Canis lupus NASP (Nuclear autoantigenic sperm protein) [F1PLT4]

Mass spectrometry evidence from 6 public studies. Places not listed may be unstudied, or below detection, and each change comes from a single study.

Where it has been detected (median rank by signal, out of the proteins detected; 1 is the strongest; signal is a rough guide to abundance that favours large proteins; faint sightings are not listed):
* mammary tumor	no. 200 of 2000 (1 study)
* SI-6 cells (Canis lupus familiaris with Influenza A virus)	no. 170 of 1300 (1 study)
* MDCK cells (Canis lupus familiaris with Influenza A virus)	no. 180 of 1300 (1 study)
* endothelial colony-forming cells	no. 1100 of 7200 (1 study)

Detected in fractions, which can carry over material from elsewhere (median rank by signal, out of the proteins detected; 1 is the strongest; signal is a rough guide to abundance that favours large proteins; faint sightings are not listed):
* duodenum, mucus	no. 270 of 3300 (1 study)
* jejunum, mucus	no. 310 of 3500 (1 study)
* ileum, mucus	no. 330 of 3100 (1 study)
* distal colon, mucus	no. 500 of 3600 (1 study)
* proximal colon, mucus	no. 510 of 3200 (1 study)
* dog uterine stromal cells, extracellular vesicles	no. 480 of 2200 (1 study)
* cecum, mucus	no. 640 of 2700 (1 study)

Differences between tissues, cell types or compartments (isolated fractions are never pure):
* pooled cerebrospinal fluid from dogs | SEC fraction 3 (EV-enriched) vs intact CSF | 20-fold higher (n=3)
* pooled cerebrospinal fluid from dogs | SEC fraction 3 vs SEC fraction 4 | 5-fold higher (n=3)
* pooled cerebrospinal fluid from dogs | SEC fraction 3 vs SEC fraction 5 | 16-fold higher (n=3)